BMH1, Protein BMH1 in Saccharomyces cerevisiae

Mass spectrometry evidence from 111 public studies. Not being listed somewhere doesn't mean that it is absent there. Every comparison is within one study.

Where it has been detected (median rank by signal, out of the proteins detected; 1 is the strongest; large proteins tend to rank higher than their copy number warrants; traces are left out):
- colonies — no. 60 of 2500 (1 study)
- cultured cells — no. 120 of 2500 (92 studies, middle half 75 to 300)
- meiotic cells — no. 540 of 2600 (1 study)
- yeast bread (Triticum aestivum with Saccharomyces cerevisiae) — no. 540 of 1400 (1 study)

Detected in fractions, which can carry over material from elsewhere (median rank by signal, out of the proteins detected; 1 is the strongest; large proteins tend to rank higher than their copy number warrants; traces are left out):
- cultured cells, cytosol — no. 48 of 2600 (1 study)
- cultured cells, 12,000 g pellet — no. 100 of 3600 (1 study)
- cultured cells, 6,000 g pellet — no. 110 of 4000 (1 study)
- cultured cells, 3,000 g pellet — no. 130 of 3900 (1 study)
- cultured cells, 1,000 g pellet — no. 140 of 3900 (1 study)
- cultured cells, soluble fraction — no. 110 of 2200 (4 studies, 61 to 170)
- cultured cells, insoluble fraction — no. 140 of 3000 (2 studies, 130 to 140)
- cultured cells, 24,000 g pellet — no. 150 of 3400 (1 study)
- cultured cells, chromatin — no. 270 of 4000 (1 study)
- cultured cells, vacuoles — no. 170 of 1600 (4 studies, 79 to 280)
- cultured cells, 78,000 g pellet — no. 270 of 2800 (1 study)
- cultured cells, nucleus — no. 310 of 3400 (2 studies)
- cultured cells, mitochondria — no. 320 of 3000 (3 studies, 180 to 510)
- cultured cells, polysome fraction F3 — no. 180 of 840 (1 study)
- cultured cells, polysome fraction F2 (disomes) — no. 190 of 920 (1 study)
- cultured cells, heavy polysome fraction F5 — no. 200 of 680 (1 study)
- cultured cells, polysome fraction F4 — no. 220 of 810 (1 study)
- cultured cells, monosome fraction F1 — no. 250 of 1000 (1 study)
- cultured cells, ribosomes — no. 420 of 1900 (1 study)

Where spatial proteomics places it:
- cytosol — yeast cells

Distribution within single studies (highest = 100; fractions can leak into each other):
- fractions of cultured cells: whole 100, crude membranes 14, carbonate-washed membranes 9, ER membranes, Rtn1 immunoisolation 6
- fractions of cultured cells: 50 kDa filter retentate 100, 100 kDa filter retentate 94, 30 kDa filter retentate 12
- fractions of cultured cells: cytosol 100, 3,000 g pellet 37, 12,000 g pellet 36, 1,000 g pellet 35, down to 78,000 g pellet 8

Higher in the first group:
- Saccharomyces cerevisiae cultures (total lysate); 42 °C for 30 min vs 25 °C: 1.6x (n=3)
- Saccharomyces cerevisiae cells; 42 °C for 60 min vs 25 °C, Hsf1-depleted Msn2/4-deleted cells: 2x (n=3)
- clarified lysate of Saccharomyces cerevisiae BY4742 cells from log-phase culture; desiccated and rehydrated soluble fraction vs total lysate: 2.3x (n=3)
- mitochondria isolated from Saccharomyces cerevisiae YPH499 cells; 37 °C vs 23 °C in wild type: 1.5x (n=4)

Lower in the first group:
- Saccharomyces cerevisiae anchor-away strain cells; Hsf1 depletion with Msn2/Msn4 deletion vs control strain, at 37 °C for 30 min: 1.6x (n=3)
- sucrose gradient fractions of formaldehyde-crosslinked cytoplasmic extracts from Saccharomyces cerevisiae BY4741 cells; 0.45 mM H2O2 (15 min) vs untreated, monosome fraction: 2.9x (n=4)
- sucrose gradient fractions of formaldehyde-crosslinked cytoplasmic extracts from Saccharomyces cerevisiae BY4741 cells; 10 mM 3-AT (15 min) vs untreated, monosome fraction: 2.7x (n=4)

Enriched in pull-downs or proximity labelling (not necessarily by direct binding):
- anti-GFP pull-downs from Saccharomyces cerevisiae cells expressing GFP or GFP-Sgt1; GFP-Sgt1 pull-down vs GFP alone, after heat shock at 42 °C for 30 min: 2.7x (n=4)
- anti-GFP pull-downs from phosphate-starved Saccharomyces cerevisiae cells; GFP-Atg11 pull-down vs GFP alone: 12x (n=4)

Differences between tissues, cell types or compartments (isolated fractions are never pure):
- high-speed sedimentation fractions of cross-linked lysate of Saccharomyces cerevisiae cells expressing Myc-tagged Tpk3; pellet vs supernatant fraction, unstressed: 5.3x lower (n=3)
- Saccharomyces cerevisiae cells expressing Elo3 bait grown in SCD complete medium; Elo3-isolated ER membranes vs whole cell lysate: 7.4x lower (n=3)
- Saccharomyces cerevisiae cells expressing Rtn1 bait grown in SCD complete medium; Rtn1-isolated ER membranes vs whole cell lysate: 4.3x lower (n=3)

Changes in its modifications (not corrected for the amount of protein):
- S33 phosphorylation (P29311): Saccharomyces cerevisiae wild-type cells grown in synthetic dextrose complete medium; nitrogen starvation vs exponential growth, wild type: 2.3x lower (n=6)
- S34 phosphorylation (P29311): Saccharomyces cerevisiae wild-type cells grown in synthetic dextrose complete medium; nitrogen starvation vs exponential growth, wild type: 1.5x higher (n=6)
- S73 phosphorylation (P29311): Saccharomyces cerevisiae cells grown in SD medium; 8 days of starvation vs exponential growth, both untreated: 2.9x higher (n=3)